Callithrix jacchus SNRPF Sm protein F

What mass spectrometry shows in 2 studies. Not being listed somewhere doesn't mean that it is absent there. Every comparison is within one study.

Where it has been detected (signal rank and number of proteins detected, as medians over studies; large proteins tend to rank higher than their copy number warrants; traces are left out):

* testicular peritubular cells	rank 1100 of 2200 (1 study)
* testis	rank 1400 of 2500 (1 study)

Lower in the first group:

* bleomycin (25 µg/ml, 24 h, analysed after 10 days) vs DMSO vehicle — immortalized marmoset testicular peritubular cells (iMKTPC) in culture — 1.5-fold (n=4)